## COPS4 COP9 signalosome complex subunit 4, Homo sapiens (entries 1 to 246 of 984)

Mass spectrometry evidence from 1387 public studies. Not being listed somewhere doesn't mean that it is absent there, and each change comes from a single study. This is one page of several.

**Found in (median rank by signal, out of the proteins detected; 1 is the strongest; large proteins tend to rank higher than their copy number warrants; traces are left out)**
HFFF-TERT fibroblasts (Homo sapiens with human cytomegalovirus) | no. 230 of 5800 (1 study)
oocytes | no. 170 of 1900 (1 study)
2-cell embryo | no. 320 of 6100 (1 study)
germinal vesicle oocytes | no. 330 of 6000 (1 study)
HMy2.C1R cells | no. 390 of 7700 (1 study)
Merkel cell carcinoma xenograft tumor (Homo sapiens with Mus musculus) | no. 490 of 11000 (1 study)
cervical squamous cell carcinoma cells | no. 390 of 6300 (1 study)
osteosarcoma cells | no. 480 of 7100 (1 study)
LNCaP AI cells | no. 500 of 6700 (1 study)
osteoblasts | no. 510 of 7100 (1 study)
293T cells (Homo sapiens with Severe acute respiratory syndrome coronavirus 2) | no. 540 of 7600 (1 study)
ovarian clear cell carcinoma cells | no. 500 of 6100 (1 study)
LS180 cells | no. 690 of 11000 (1 study)
iPSC-derived astrocytes (Homo sapiens with JC polyomavirus) | no. 580 of 7600 (1 study)
reticulocytes | no. 230 of 1200 (1 study)
prostate cancer organoids | no. 580 of 7100 (1 study)
PNT1A cells | no. 510 of 5300 (1 study)
bone marrow reticulocytes | no. 300 of 1700 (1 study)
giant cell tumor of bone cells | no. 600 of 7000 (1 study)
HEK293T cells (Homo sapiens with Severe acute respiratory syndrome coronavirus 2) | no. 520 of 5200 (1 study)
K029A cells | no. 580 of 6600 (1 study)
SNU-C5 cells (Homo sapiens with Escherichia coli) | no. 710 of 9100 (1 study)
NB1 cells | no. 700 of 8300 (2 studies, 400 to 990)
internal thoracic artery endothelial cells | no. 420 of 3000 (1 study)
red blood cells | no. 210 of 760 (5 studies, 200 to 260)
HCA2 fibroblasts | no. 350 of 2000 (1 study)
lentoid bodies | no. 740 of 8700 (1 study)
SNU-C5 cells | no. 720 of 8000 (1 study)
Ewing sarcoma xenograft tumors (Homo sapiens with Mus musculus) | no. 600 of 5600 (1 study)
HFFF-TERT fibroblasts (Homo sapiens with Human betaherpesvirus 5) | no. 680 of 7000 (2 studies, 660 to 700)
endothelial cells | no. 540 of 4300 (1 study)
1321N1 cells | no. 870 of 11000 (1 study)
cancer cell lines | no. 700 of 6900 (2 studies, 560 to 840)
kidney tubular epithelial cells | no. 810 of 9200 (1 study)
testis | no. 540 of 3900 (2 studies, 530 to 540)
293T cells | no. 640 of 5400 (2 studies, 540 to 750)
TT cells | no. 790 of 8100 (1 study)
OCI-Ly1 cells | no. 780 of 7900 (1 study)
TEX cells | no. 720 of 6800 (1 study)
naive pluripotent stem cells | no. 580 of 4300 (1 study)
blastocyst | no. 680 of 5800 (1 study)
KM12L4a cells | no. 680 of 5600 (1 study)
SaOS-2 cells | no. 760 of 7000 (1 study)
HFFF-TERT fibroblasts | no. 760 of 6900 (2 studies, 600 to 910)
HFFF2 cells | no. 760 of 6700 (1 study)
iPSC-derived retinal pigment epithelium | no. 810 of 7600 (1 study)
cortical organoids | no. 650 of 4800 (5 studies, 380 to 940)
pericytes | no. 760 of 6500 (1 study)
HLE-B3 cells | no. 640 of 4600 (1 study)
SW1990 cells | no. 790 of 7000 (1 study)
cartilage chondrocytes | no. 530 of 3100 (1 study)
hTERT RPE-1 cells | no. 810 of 7100 (3 studies, 770 to 870)
iPSC-derived midbrain progenitor cells | no. 790 of 6700 (1 study)
Patu-T cells | no. 510 of 2800 (1 study)
HFFF-TERT fibroblasts (Homo sapiens with Vaccinia virus) | no. 810 of 6900 (2 studies, 650 to 960)
fibroblasts (Homo sapiens with Murine respirovirus) | no. 830 of 7300 (1 study)
iPSC-derived neural cells | no. 890 of 8300 (1 study)
MFM223 and MDA-MB-231 cells | no. 820 of 6900 (1 study)
iPSC-derived podocytes | no. 570 of 3400 (1 study)
SKOV3-IP1 cells | no. 790 of 6300 (1 study)
NCI-H1650 cells | no. 580 of 3300 (1 study)
memory T cells | no. 750 of 5500 (1 study)
pericytes (Homo sapiens with Human immunodeficiency virus 1 with Severe acute respiratory syndrome coronavirus 2) | no. 810 of 6500 (1 study)
D283 Med cells | no. 990 of 9600 (1 study)
peripheral blood mononuclear cells | no. 780 of 5900 (5 studies, 650 to 1600)
HaCaT cells (Homo sapiens with Human alphaherpesvirus 1) | no. 770 of 5800 (1 study)
pancreatic neuroendocrine neoplasm | no. 850 of 7000 (1 study)
midbrain organoids | no. 670 of 4400 (2 studies, 360 to 980)
OECM-1 cells | no. 830 of 6700 (1 study)
RKO cells | no. 790 of 5900 (7 studies, 420 to 1200)
JeKo-1 cells | no. 770 of 5500 (1 study)
LM2 cells | no. 870 of 7100 (1 study)
HFFF2 cells (Homo sapiens with Human betaherpesvirus 5) | no. 850 of 6800 (1 study)
mobilized peripheral blood CD34+ cells | no. 940 of 8300 (1 study)
infected red blood cells (Plasmodium falciparum with Homo sapiens) | no. 450 of 1900 (1 study)
stem cell-derived cerebral organoids | no. 780 of 5600 (1 study)
pericytes (Homo sapiens with Severe acute respiratory syndrome coronavirus 2) | no. 840 of 6500 (1 study)
Expi293F cells | no. 610 of 3400 (1 study)
left atrium | no. 760 of 5300 (1 study)
cerebral organoids | no. 770 of 5400 (9 studies, middle half 590 to 1000)
frontal cortex | no. 640 of 3700 (5 studies, 600 to 1200)
BLM cells | no. 940 of 7700 (1 study)
fibroblasts (Homo sapiens with human cytomegalovirus) | no. 870 of 6600 (1 study)
bone marrow mesenchymal stem cells | no. 680 of 4000 (3 studies, 410 to 870)
QH cells | no. 640 of 3500 (1 study)
SEM cells | no. 980 of 8100 (1 study)
U-87 MG cells | no. 930 of 7400 (3 studies, 900 to 1500)
medulloblastoma | no. 960 of 7700 (2 studies, 930 to 980)
urothelial cells | no. 950 of 7500 (1 study)
urothelial cells (Homo sapiens with BK polyomavirus) | no. 950 of 7500 (1 study)
patient-derived tumoroids | no. 890 of 6600 (1 study)
cardiac fibroblasts | no. 620 of 3200 (2 studies, 400 to 850)
meibomian gland carcinoma cells | no. 680 of 3800 (1 study)
VCaP cells | no. 880 of 6300 (2 studies, 590 to 1200)
cultured breast cell line | no. 930 of 6900 (1 study)
LX-2 cells | no. 950 of 7300 (2 studies, 580 to 1300)
KARPAS-45 cells | no. 640 of 3400 (1 study)
AC16 cells (Homo sapiens with Severe acute respiratory syndrome coronavirus 2) | no. 740 of 4400 (1 study)
Caco-2 cells (Homo sapiens with Severe acute respiratory syndrome coronavirus 2) | no. 790 of 5100 (4 studies, 680 to 1000)
medulloblastoma tumor | no. 1000 of 8300 (1 study)
WM239A cells | no. 940 of 7200 (1 study)
Jurkat cells | no. 840 of 5600 (19 studies, middle half 710 to 1100)
right atrium | no. 810 of 5200 (2 studies, 750 to 870)
placenta barrier model | no. 940 of 7000 (1 study)
Huh7 cells (Homo sapiens with SARS coronavirus) | no. 900 of 6500 (1 study)
cultured adipocytes | no. 870 of 6000 (1 study)
pancreatic duct-like organoids | no. 810 of 5200 (2 studies, 730 to 880)
HFF-1 cells (Homo sapiens with Human betaherpesvirus 5) | no. 800 of 5100 (1 study)
iPSC-derived neuronal cells | no. 980 of 7600 (1 study)
OKF6/TERT1 cells | no. 730 of 4100 (1 study)
BT-20 cells | no. 880 of 6000 (2 studies, 780 to 980)
1BR3-hTERT cells | no. 970 of 7400 (1 study)
leukemic stem/progenitor cells | no. 1000 of 7800 (1 study)
fibroblasts (Homo sapiens with Human betaherpesvirus 5) | no. 950 of 6900 (1 study)
SiHa cells (Homo sapiens with Human papillomavirus type 16) | no. 720 of 3900 (1 study)
LS1034 cells | no. 1000 of 7900 (1 study)
iPSC-derived dopaminergic neurons | no. 1100 of 8800 (1 study)
Flp-In T-REx 293 cells | no. 1100 of 8300 (1 study)
myoblasts (Homo sapiens with Zika virus) | no. 660 of 3300 (1 study)
HK-2 cells (Homo sapiens with Severe acute respiratory syndrome coronavirus 2) | no. 760 of 4300 (1 study)
OV81.2 cells | no. 980 of 7200 (1 study)
SK-N-SH cells (Homo sapiens with Severe acute respiratory syndrome coronavirus 2) | no. 790 of 4600 (1 study)
MKL-1 cells (Homo sapiens with Merkel cell polyomavirus) | no. 730 of 3900 (1 study)
brain microvascular endothelial cells | no. 810 of 4900 (5 studies, 630 to 1100)
brainstem organoids | no. 640 of 3000 (1 study)
adipocytes | no. 720 of 3700 (2 studies, 500 to 930)
lymphoma cell lines | no. 1100 of 9100 (1 study)
GAMG cells | no. 980 of 7000 (2 studies, 810 to 1100)
iPSC-derived myoblasts | no. 890 of 5700 (1 study)
dental pulp stem cells | no. 780 of 4400 (1 study)
Ewing sarcoma cells | no. 1000 of 7300 (1 study)
HUVEC | no. 920 of 6000 (7 studies, 660 to 2800)
BJ-5ta cells | no. 940 of 6400 (1 study)
WaGa cells (Homo sapiens with Merkel cell polyomavirus) | no. 760 of 4200 (1 study)
THP-1 macrophages (Homo sapiens with Vaccinia virus) | no. 1000 of 7200 (1 study)
MDA-MB-231-LM2 cells | no. 880 of 5600 (1 study)
pelvis bone marrow | no. 880 of 5500 (1 study)
HEK293 Flp-In cells | no. 1100 of 8400 (1 study)
iPSC-derived midbrain dopaminergic neurons | no. 980 of 6800 (2 studies, 930 to 1000)
RC-K8 cells | no. 1100 of 7800 (1 study)
SK-MEL-147 cells | no. 1100 of 8000 (1 study)
neural progenitor cells | no. 900 of 5700 (5 studies, 440 to 1200)
MCF7-TR cells | no. 670 of 3100 (1 study)
PEER cells | no. 690 of 3400 (1 study)
H9 embryonic stem cells | no. 810 of 4600 (1 study)
soleus muscle | no. 820 of 4700 (2 studies, 780 to 850)
T-REx-293 cells | no. 1000 of 7100 (2 studies, 830 to 1200)
IMR-90 cells | no. 1000 of 7500 (1 study)
RERF-LC-KJ cells | no. 690 of 3300 (1 study)
Hs 578T cells | no. 910 of 5600 (2 studies, 460 to 1400)
premotor cortex | no. 730 of 3700 (1 study)
Flp-In 293 cells | no. 1100 of 7700 (1 study)
trophoblast stem cells | no. 880 of 5200 (2 studies, 560 to 1200)
H4 neuroglioma cells | no. 720 of 3500 (1 study)
EOL-1 cells | no. 940 of 5900 (1 study)
SCC13 cells | no. 810 of 4400 (1 study)
imBMEP-A cells | no. 730 of 3500 (1 study)
SW480 cells | no. 1000 of 6700 (8 studies, middle half 980 to 1400)
Tig120 fibroblasts | no. 720 of 3500 (1 study)
Ramos cells | no. 830 of 4500 (5 studies, 670 to 1100)
skull bone marrow | no. 810 of 4300 (1 study)
luminal progenitor cells | no. 940 of 5800 (1 study)
dorsolateral prefrontal cortex | no. 660 of 2800 (1 study)
temporal cortex | no. 860 of 4800 (2 studies, 750 to 960)
MAST109 cells | no. 1200 of 8700 (1 study)
CA1 region of hippocampus | no. 900 of 5300 (1 study)
cerebral cortex | no. 920 of 5500 (5 studies, 740 to 2500)
prefrontal cortex | no. 880 of 5100 (2 studies, 590 to 1200)
CD4+CCR6+ T cells | no. 880 of 5000 (1 study)
iPSC-derived neurons | no. 1000 of 6800 (6 studies, 700 to 2400)
cholangiocytes | no. 1100 of 7500 (1 study)
HBEC3-KT cells | no. 850 of 4600 (1 study)
pancreatic stellate cells | no. 810 of 4200 (1 study)
SCaBER cells | no. 920 of 5400 (1 study)
coronary artery smooth muscle cells | no. 800 of 4000 (1 study)
skeletal muscle myotubes | no. 740 of 3400 (2 studies, 360 to 1100)
SNU-387 cells | no. 1000 of 6300 (2 studies, 590 to 1400)
myospheres | no. 630 of 2500 (1 study)
BxPC-3 cells | no. 730 of 3300 (3 studies, 730 to 1300)
SW620 cells | no. 1000 of 6500 (5 studies, 740 to 1700)
peripheral blood leukocytes | no. 810 of 4100 (1 study)
HAP1 cells | no. 1100 of 7000 (12 studies, middle half 820 to 1300)
perirhinal cortex | no. 890 of 4900 (1 study)
U1 cells (Homo sapiens with Human immunodeficiency virus 1) | no. 1000 of 6400 (1 study)
aortic smooth muscle cells | no. 930 of 5300 (1 study)
MOLT-4 cells | no. 960 of 5600 (2 studies, 930 to 980)
PC-3 cells | no. 970 of 5800 (10 studies, middle half 860 to 1300)
PSN1 cells | no. 1200 of 8900 (1 study)
iPSC-derived cardioids | no. 870 of 4600 (1 study)
chronic lymphocytic leukemia cells | no. 790 of 3800 (3 studies, 760 to 1800)
SH-SY5Y cells | no. 1100 of 7100 (15 studies, middle half 900 to 1400)
143B cells | no. 860 of 4500 (1 study)
SK-N-BE(2) cells | no. 1000 of 6600 (2 studies, 760 to 1300)
naive T cells | no. 940 of 5400 (1 study)
blood | no. 400 of 950 (3 studies, 320 to 410)
DKFZ-BT66 cells | no. 980 of 5700 (1 study)
HEK293T cells | no. 930 of 5200 (47 studies, middle half 800 to 1200)
iris | no. 680 of 2800 (1 study)
SK-MEL-239 cells | no. 880 of 4700 (1 study)
hESC-derived organoids | no. 1100 of 7200 (1 study)
sperm | no. 750 of 3300 (8 studies, middle half 670 to 930)
HL-60 cells | no. 880 of 4600 (6 studies, 580 to 1400)
U251 cells | no. 960 of 5400 (3 studies, 700 to 1400)
A549-hACE2 cells (Homo sapiens with Severe acute respiratory syndrome coronavirus 2) | no. 1100 of 6700 (1 study)
liver spheroids | no. 1000 of 5900 (1 study)
urothelial tumor cells | no. 800 of 3700 (1 study)
TIG-3 cells | no. 1100 of 6700 (1 study)
lymphoblastoid cells | no. 790 of 3600 (2 studies, 700 to 880)
SCC61 cells | no. 760 of 3300 (1 study)
HEK293A cells | no. 870 of 4400 (1 study)
22Rv1 cells | no. 940 of 5100 (9 studies, middle half 870 to 990)
myoblasts | no. 680 of 2700 (2 studies, 670 to 700)
mesangial cells | no. 1100 of 6800 (1 study)
hematopoietic stem cells | no. 780 of 3500 (1 study)
cultured cancer cells | no. 1200 of 8300 (1 study)
CD34+ hematopoietic stem/progenitor cells | no. 1100 of 7000 (1 study)
SUM159PT cells | no. 990 of 5600 (5 studies, 790 to 1200)
entorhinal cortex | no. 920 of 4800 (1 study)
substantia nigra | no. 940 of 5000 (2 studies, 890 to 1000)
brain | no. 910 of 4700 (5 studies, 870 to 1400)
LNCaP cells | no. 940 of 5000 (8 studies, middle half 740 to 1100)
stem cell-derived cardiomyocyte aggregates | no. 840 of 4000 (1 study)
MRC-5 cells | no. 920 of 4700 (2 studies, 670 to 1200)
HPB-ALL cells | no. 760 of 3200 (1 study)
Huh7 cells (Homo sapiens with Severe acute respiratory syndrome coronavirus 2) | no. 1000 of 5900 (2 studies, 930 to 1100)
low-grade serous ovarian carcinoma cell lines | no. 990 of 5500 (1 study)
cancer-associated fibroblasts | no. 1100 of 6700 (2 studies, 550 to 1600)
synovial fibroblasts | no. 1000 of 6000 (1 study)
embryonic stem cells | no. 1100 of 7100 (6 studies, 480 to 1700)
lung tumor | no. 930 of 4700 (5 studies, 780 to 1600)
SK-N-SH cells (Homo sapiens with Japanese encephalitis virus) | no. 760 of 3200 (1 study)
N/TERT keratinocytes | no. 920 of 4700 (1 study)
LOUCY cells | no. 820 of 3600 (1 study)
retinal pigment epithelium | no. 1100 of 7100 (1 study)
NB4 cells | no. 950 of 4900 (2 studies, 740 to 1200)
HPNE cells | no. 950 of 4900 (1 study)
MCF7 and T47D cells | no. 1200 of 7400 (1 study)
heart left ventricle | no. 890 of 4300 (4 studies, 600 to 1300)
SK-N-SH cells (Homo sapiens with West Nile virus) | no. 770 of 3200 (1 study)
CCRF-CEM cells | no. 820 of 3600 (1 study)
dermal lymphatic endothelial cells | no. 930 of 4600 (1 study)
HCC1937 cells | no. 870 of 4100 (1 study)
MEL202 R625G-DEG cells | no. 1200 of 7900 (1 study)
skin mast cells | no. 740 of 2900 (1 study)
A549-hACE2 cells | no. 1100 of 6700 (1 study)
bone marrow leukemic blasts | no. 640 of 2200 (1 study)